== Os03g0284400 protein (LOC_Os03g17580) in Oryza sativa ==

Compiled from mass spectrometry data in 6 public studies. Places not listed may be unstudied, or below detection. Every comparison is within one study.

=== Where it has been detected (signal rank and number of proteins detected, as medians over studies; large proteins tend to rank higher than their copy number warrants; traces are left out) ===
- leaf | no. 550 of 2100 (4 studies, 270 to 780)
- seedling | no. 820 of 4200 (1 study)
- shoot (Oryza sativa with Rhizoctonia solani) | no. 840 of 4300 (1 study)
- shoot | no. 870 of 4300 (1 study)
- leaf (Oryza sativa with Schizotetranychus oryzae) | no. 320 of 510 (1 study)